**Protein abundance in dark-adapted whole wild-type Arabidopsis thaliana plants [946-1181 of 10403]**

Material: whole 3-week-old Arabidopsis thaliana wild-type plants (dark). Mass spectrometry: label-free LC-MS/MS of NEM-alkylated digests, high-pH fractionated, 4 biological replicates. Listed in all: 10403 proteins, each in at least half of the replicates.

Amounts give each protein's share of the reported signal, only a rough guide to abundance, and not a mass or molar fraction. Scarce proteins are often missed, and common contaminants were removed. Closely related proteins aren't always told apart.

rank	symbol	name	abundance (ppm)	detected_in
946	ACIP1	RAB6-interacting golgin	170	4/4
947	FTSH6	ATP-dependent zinc metalloprotease FTSH 6, chloroplastic	170	4/4
948	RP1	Pyruvate, phosphate dikinase regulatory protein 1, chloroplastic	170	4/4
949	RPS1	Small ribosomal subunit protein bS1c	170	4/4
950	COR47	Dehydrin COR47	170	4/4
951	At5g20130	Sulfate adenylyltransferase subunit	170	4/4
952	IPP2	Isopentenyl-diphosphate Delta-isomerase II, chloroplastic	170	4/4
953	LLP	Lectin-like protein	170	4/4
954	GLT1	Glutamate synthase 1 [NADH], chloroplastic	160	4/4
955	emb2734	ARM repeat superfamily protein	160	4/4
956	At1g11820	Glucan endo-1,3-beta-glucosidase 1	160	4/4
957	DCP5	Protein decapping 5	160	4/4
958	ndhO	NAD(P)H-quinone oxidoreductase subunit O, chloroplastic	160	4/4
959	SIR	Assimilatory sulfite reductase (ferredoxin), chloroplastic	160	4/4
960	BFRUCT4	Acid beta-fructofuranosidase 4, vacuolar	160	4/4
961	LIL3.1	Light-harvesting complex-like protein 3 isotype 1, chloroplastic	160	4/4
962	IMPA2	Importin subunit alpha-2	160	4/4
963	RS2Z32	Serine/arginine-rich splicing factor RS2Z32	160	4/4
964	SCL30A	Serine/arginine-rich SC35-like splicing factor SCL30A	160	4/4
965	MUK11.15	Nuclear transport factor 2 (NTF2) family protein	160	4/4
966	At5g06290	2-Cys peroxiredoxin BAS1-like, chloroplastic	160	4/4
967	SCPL35	Serine carboxypeptidase-like 35	160	4/4
968	EBP1	ERBB-3 BINDING PROTEIN 1	160	4/4
969	TRA2	transaldolase	160	4/4
970	PER31	Peroxidase 31	160	4/4
971	At2g32520	Alpha/beta-Hydrolases superfamily protein	160	4/4
972	PGLP1A	Phosphoglycolate phosphatase 1A, chloroplastic	160	4/4
973	PBP1	PYK10-binding protein 1	160	4/4
974	CYS6	Cysteine proteinase inhibitor 6	160	4/4
975	At5g14260	Rubisco methyltransferase family protein	160	4/4
976	RBG5	Glycine-rich RNA-binding protein 5, mitochondrial	160	4/4
977	HOP1	Hsp70-Hsp90 organizing protein 1	160	4/4
978	CYP19-3	Peptidyl-prolyl cis-trans isomerase CYP19-3	160	4/4
979	XTH4	Xyloglucan endotransglucosylase/hydrolase protein 4	160	4/4
980	DEK4	DEK domain-containing chromatin-associated protein 4	160	4/4
981	PHS1	Alpha-glucan phosphorylase 1	160	4/4
982	ACBP4	Acyl-CoA-binding domain-containing protein 4	160	4/4
983	NOP56	Nucleolar protein 56	160	4/4
984	GUN4	Tetrapyrrole-binding protein, chloroplastic	160	4/4
985	PHB3	Prohibitin-3, mitochondrial	160	4/4
986	AT5G42570	Endoplasmic reticulum transmembrane protein	160	4/4
987	At2g33220	NADH dehydrogenase [ubiquinone] 1 alpha subcomplex subunit 13-B	160	4/4
988	At4g29480	AT4g29480/F17A13_300	160	4/4
989	KAS1	3-oxoacyl-[acyl-carrier-protein] synthase I, chloroplastic	160	4/4
990	GGT1	Glutathione hydrolase 1	160	4/4
991	RER4	Protein RETICULATA-RELATED 4, chloroplastic	160	4/4
992	LRX4	Leucine-rich repeat extensin-like protein 4	160	4/4
993	SR45	Serine/arginine-rich splicing factor SR45	160	4/4
994	At1g03030	At1g03030	160	4/4
995	BOU	Mitochondrial carnitine/acylcarnitine carrier-like protein	160	4/4
996	CYP20-1	Peptidyl-prolyl cis-trans isomerase CYP20-1	160	4/4
997	CPN60B4	Chaperonin 60 subunit beta 4, chloroplastic	160	4/4
998	EMB2799	NAD(P)-binding Rossmann-fold superfamily protein	160	4/4
999	At4g29670	Thioredoxin-like 2-2, chloroplastic	160	4/4
1000	CAO	Signal recognition particle 43 kDa protein, chloroplastic	160	4/4
1001	MORF2	Multiple organellar RNA editing factor 2, chloroplastic	160	4/4
1002	MEF14	Phosphoglycerate mutase family protein	160	4/4
1003	HCF136	Photosystem II stability/assembly factor HCF136, chloroplastic	150	4/4
1004	At1g48610	Putative DNA-binding protein At1g48610	150	4/4
1005	At2g02050	NADH dehydrogenase [ubiquinone] 1 beta subcomplex subunit 7	150	4/4
1006	CFM4	At4g39040	150	4/4
1007	BGAL9	Beta-galactosidase 9	150	4/4
1008	At1g27090	Glycine-rich protein	150	4/4
1009	At3g15690	Putative acetyl-CoA carboxylase biotin-containing subunit	150	4/4
1010	At2g20420	Succinate--CoA ligase [ADP-forming] subunit beta, mitochondrial	150	4/4
1011	RPL15B	Large ribosomal subunit protein eL15y	150	4/4
1012	At1g44820	At1g44820	150	4/4
1013	APA1	Aspartic proteinase A1	150	4/4
1014	RH7	DEAD-box ATP-dependent RNA helicase 7	150	4/4
1015	At4g34412	At4g34412	150	4/4
1016	HEL	Hevein-like preproprotein	150	4/4
1017	PEX11D	Peroxisomal membrane protein 11D	150	4/4
1018	PAA1	Proteasome subunit alpha type-6-A	150	4/4
1019	PSA3	Photosystem I assembly factor PSA3, chloroplastic	150	4/4
1020	CRD1	Magnesium-protoporphyrin IX monomethyl ester [oxidative] cyclase, chloroplastic	150	4/4
1021	OVA7	Serine--tRNA ligase, chloroplastic/mitochondrial	150	4/4
1022	EMB2360	Glutathione reductase, chloroplastic	150	4/4
1023	DL3225C	Disease resistance protein (TIR-NBS-LRR class) family	150	4/4
1024	PAE1	Proteasome subunit alpha type-5-A	150	4/4
1025	VHA-G1	V-type proton ATPase subunit G1	150	4/4
1026	At1g14460	Protein STICHEL-like 1	150	4/4
1027	At2g30695	peptidylprolyl isomerase	150	4/4
1028	COX5B-2	Cytochrome c oxidase subunit 5b-2, mitochondrial	150	4/4
1029	At3g18240	AT3G18240 protein	150	4/4
1030	HOP2	Hsp70-Hsp90 organizing protein 2	150	4/4
1031	AT1G26160	5'-deoxynucleotidase	150	4/4
1032	AXR1	NEDD8-activating enzyme E1 regulatory subunit AXR1	150	4/4
1033	APC1	Calcium-dependent mitochondrial ATP-magnesium/phosphate carrier protein 1	150	4/4
1034	CICDH	Cytosolic isocitrate dehydrogenase [NADP]	150	4/4
1035	GLN1-2	Glutamine synthetase cytosolic isozyme 1-2	150	4/4
1036	At1g03440	Leucine-rich repeat (LRR) family protein	150	4/4
1037	MSJ1.24	CHCH domain protein	150	4/4
1038	At2g25830	Probable transcriptional regulatory protein At2g25830	150	4/4
1039	VIK	Serine/threonine-protein kinase VIK	150	4/4
1040	DL3500C	Acyl-CoA N-acyltransferase with RING/FYVE/PHD-type zinc finger protein	150	4/4
1041	T23J7.130	Aldose 1-epimerase	150	4/4
1042	PAD1	Proteasome subunit alpha type-7-A	150	4/4
1043	CEQORH	Chloroplast envelope quinone oxidoreductase homolog	150	4/4
1044	PAP1	Probable plastid-lipid-associated protein 1, chloroplastic	150	4/4
1045	OST48	Dolichyl-diphosphooligosaccharide--protein glycosyltransferase 48 kDa subunit	150	4/4
1046	AQI	N-acyl-aliphatic-L-amino acid amidohydrolase	150	4/4
1047	At4g39680	SAP domain-containing protein	150	4/4
1048	YCF37	At2g23670/F26B6.32	150	4/4
1049	At2g45640	Histone deacetylase complex subunit SAP18	150	4/4
1050	PDCD5	Double-stranded DNA-binding family protein	150	4/4
1051	RPS30A	Small ribosomal subunit protein eS30z/eS30y/eS30x	150	4/4
1052	At1g16210	Coiled-coil protein	150	4/4
1053	UEV1D	Ubiquitin-conjugating enzyme E2 variant 1D	150	4/4
1054	LEA14	Probable desiccation-related protein LEA14	150	4/4
1055	AT5G61970	Signal recognition particle subunit SRP68	150	4/4
1056	RNP1	Heterogeneous nuclear ribonucleoprotein 1	150	4/4
1057	TRX2	Thioredoxin H2	140	4/4
1058	PDIL1-2	Protein disulfide isomerase-like 1-2	140	4/4
1059	At1g14310	F14L17.7 protein	140	4/4
1060	JAC1	J domain-containing protein required for chloroplast accumulation response 1	140	4/4
1061	PIP2-1	Aquaporin PIP2-1	140	4/4
1062	CSP4	Cold shock domain-containing protein 4	140	4/4
1063	XIC	Myosin XI-C	140	4/4
1064	FLK	RNA-binding KH domain-containing protein	140	4/4
1065	At1g65030	At1g65030	140	4/4
1066	BOB1	Protein BOBBER 1	140	4/4
1067	PUR2	Phosphoribosylamine--glycine ligase, chloroplastic	140	4/4
1068	At1g27530	Ubiquitin-fold modifier-conjugating enzyme 1	140	4/4
1069	PED1	3-ketoacyl-CoA thiolase 2, peroxisomal	140	4/4
1070	GGR	Heterodimeric geranylgeranyl pyrophosphate synthase small subunit, chloroplastic	140	4/4
1071	At1g75680	Endoglucanase 10	140	4/4
1072	RPL35AD	Large ribosomal subunit protein eL33x	140	3/4
1073	GSH1	Glutamate--cysteine ligase, chloroplastic	140	4/4
1074	GLTP1	Glycolipid transfer protein 1	140	4/4
1075	EMB514	Protein EMBRYO DEFECTIVE 514	140	4/4
1076	CSP1	Cold shock protein 1	140	4/4
1077	At4g11790	AT4g11790/T5C23_220	140	4/4
1078	RPL26B	Large ribosomal subunit protein uL24y	140	4/4
1079	RNC1	Ribonuclease III domain-containing protein RNC1, chloroplastic	140	4/4
1080	At4g31790	Probable diphthine methyl ester synthase	140	4/4
1081	TL20.3	Thylakoid lumenal protein TL20.3, chloroplastic	140	4/4
1082	CPN10-1	10 kDa chaperonin 1, chloroplastic	140	4/4
1083	AT2G40600	Appr-1-p processing enzyme family protein	140	4/4
1084	At3g28290	UPF0496 protein At3g28290	140	4/4
1085	At1g23190	Probable phosphoglucomutase, cytoplasmic 1	140	4/4
1086	At2g20490	H/ACA ribonucleoprotein complex subunit 3-like protein	140	4/4
1087	PAC1	Proteasome subunit alpha type-4-A	140	4/4
1088	At1g76780	HSP20-like chaperones superfamily protein	140	4/4
1089	RS41	Serine/arginine-rich splicing factor RS41	140	4/4
1090	F15H11.2	AT1G70770 protein	140	4/4
1091	RH26	DEAD-box ATP-dependent RNA helicase 26	140	4/4
1092	RPL35AB	Large ribosomal subunit protein eL33z	140	4/4
1093	RPS27D	Small ribosomal subunit protein eS27w	140	4/4
1094	PNSL2	Photosynthetic NDH subunit of lumenal location 2, chloroplastic	140	4/4
1095	PORA	Protochlorophyllide reductase A, chloroplastic	140	4/4
1096	CML20	Probable calcium-binding protein CML20	140	4/4
1097	At4g31340	AT4G31340 protein	140	4/4
1098	FER4	Ferritin-4, chloroplastic	140	4/4
1099	SR34A	Serine/arginine-rich splicing factor SR34A	140	4/4
1100	STR4A	Rhodanese-like domain-containing protein 4A, chloroplastic	140	4/4
1101	At5g11900	Translation machinery-associated protein 22	140	4/4
1102	HSP70-9	Heat shock 70 kDa protein 9, mitochondrial	140	4/4
1103	UROS	Uroporphyrinogen-III synthase, chloroplastic	140	4/4
1104	At1g57720	Probable elongation factor 1-gamma 2	140	4/4
1105	At3g13560	Glucan endo-1,3-beta-glucosidase 4	140	4/4
1106	AKHSDH2	Bifunctional aspartokinase/homoserine dehydrogenase 2, chloroplastic	140	4/4
1107	AT5G37475	Eukaryotic translation initiation factor 3 subunit J	140	4/4
1108	At1g05910	ATPase family AAA domain-containing protein At1g05910	140	4/4
1109	SCPL11	Serine carboxypeptidase-like 11	140	4/4
1110	ABCG30	Pleiotropic drug resistance 2	140	4/4
1111	At5g12410	At5g12410	140	4/4
1112	CRRSP38	Cysteine-rich repeat secretory protein 38	140	4/4
1113	RH3	DEAD-box ATP-dependent RNA helicase 3, chloroplastic	140	4/4
1114	SYP22	Syntaxin-22	140	4/4
1115	FUM1	Fumarate hydratase 1, mitochondrial	140	4/4
1116	At1g02475	Polyketide cyclase/dehydrase and lipid transport superfamily protein	140	4/4
1117	LTA2	Dihydrolipoyllysine-residue acetyltransferase component 4 of pyruvate dehydrogenase complex, chloroplastic	140	4/4
1118	CYP74A	Allene oxide synthase, chloroplastic	140	4/4
1119	At1g78150	N-lysine methyltransferase	140	4/4
1120	PAE2	Proteasome subunit alpha type-5-B	130	4/4
1121	PRIN2	Protein PLASTID REDOX INSENSITIVE 2, chloroplastic	130	4/4
1122	LRX5	Leucine-rich repeat extensin-like protein 5	130	4/4
1123	THA8	Protein THYLAKOID ASSEMBLY 8, chloroplastic	130	4/4
1124	NRP1	NAP1-related protein 1	130	4/4
1125	NDHV	DUF2996 family protein	130	4/4
1126	COX5B-1	Cytochrome c oxidase subunit 5b-1, mitochondrial	130	4/4
1127	CBBY	CBBY-like protein	130	4/4
1128	At5g66530	glucose-6-phosphate 1-epimerase	130	4/4
1129	FBA6	Fructose-bisphosphate aldolase 6, cytosolic	130	4/4
1130	At5g16930	AAA-type ATPase family protein	130	4/4
1131	SAHH1	Adenosylhomocysteinase 1	130	4/4
1132	AT2G25670	Expressed protein	130	4/4
1133	ACL	Methylesterase	130	4/4
1134	GGH2	folate gamma-glutamyl hydrolase	130	4/4
1135	AT5G20060	Alpha/beta-Hydrolases superfamily protein	130	4/4
1136	RPS15AD	Small ribosomal subunit protein uS8x	130	4/4
1137	AT1G42960	Inner membrane localized protein	130	4/4
1138	MOS11	Protein MODIFIER OF SNC1 11	130	4/4
1139	SCPL24	Serine carboxypeptidase 24	130	4/4
1140	NLP3	Omega-amidase, chloroplastic	130	4/4
1141	MPC4	Mitochondrial pyruvate carrier 4	130	4/4
1142	CID7	Polyadenylate-binding protein-interacting protein 7	130	4/4
1143	psaA	Photosystem I P700 chlorophyll a apoprotein A1	130	4/4
1144	RPL17B	Large ribosomal subunit protein uL22y	130	4/4
1145	At1g63770	Peptidase M1 family protein	130	4/4
1146	PBF1	Proteasome subunit beta type-1	130	4/4
1147	F14P3.15	Eukaryotic translation initiation factor 3 subunit M	130	4/4
1148	At4g17560	Large ribosomal subunit protein bL19cz	130	4/4
1149	Mge2	GrpE protein homolog 2, mitochondrial	130	4/4
1150	Y14	RNA-binding protein Y14	130	4/4
1151	RPL13AD	Large ribosomal subunit protein uL13w	130	4/4
1152	CFM2	CRM-domain containing factor CFM2, chloroplastic	130	4/4
1153	RBCX2	Chaperonin-like RbcX protein 2, chloroplastic	130	4/4
1154	ATGLYI2	Lactoylglutathione lyase	130	4/4
1155	B3GALT4	Probable beta-1,3-galactosyltransferase 4	130	4/4
1156	At2g33410	Putative RNA-binding protein	130	4/4
1157	KOR	Endoglucanase 25	130	4/4
1158	AT1G66820	Glycine-rich protein	130	4/4
1159	At3g62900	CW-type Zinc Finger	130	4/4
1160	At2g17695	UPF0548 protein At2g17695	130	4/4
1161	At2g37990	Ribosome biogenesis regulatory protein homolog	130	4/4
1162	At5g14720	Protein kinase superfamily protein	130	4/4
1163	FBA3	Fructose-bisphosphate aldolase 3, chloroplastic	130	4/4
1164	CLPR1	ATP-dependent Clp protease proteolytic subunit-related protein 1, chloroplastic	130	4/4
1165	At5g28840	GDP-mannose 3,5-epimerase	130	4/4
1166	At2g40660	Nucleic acid-binding, OB-fold-like protein	130	4/4
1167	RPN9B	26S proteasome non-ATPase regulatory subunit 13 homolog B	130	4/4
1168	ISU1	Iron-sulfur cluster assembly protein 1	130	4/4
1169	METK3	S-adenosylmethionine synthase 3	130	4/4
1170	NIFU1	NifU-like protein 1, chloroplastic	130	4/4
1171	SOT16	Cytosolic sulfotransferase 16	130	4/4
1172	F26K9_270	Small nuclear ribonucleoprotein Sm D2	130	4/4
1173	CYFBP	Fructose-1,6-bisphosphatase, cytosolic	130	4/4
1174	SKP1A	SKP1-like protein 1A	130	4/4
1175	DUT1	Deoxyuridine 5'-triphosphate nucleotidohydrolase	130	4/4
1176	At5g42850	Thioredoxin-like protein Clot	130	4/4
1177	RBG3	Glycine-rich RNA-binding protein 3, mitochondrial	130	4/4
1178	PAB8	Polyadenylate-binding protein 8	130	4/4
1179	CYTC-1	Cytochrome c-1	130	4/4
1180	PDIL1-3	Protein disulfide isomerase-like 1-3	130	4/4
1181	NIFU4	NifU-like protein 4, mitochondrial	130	4/4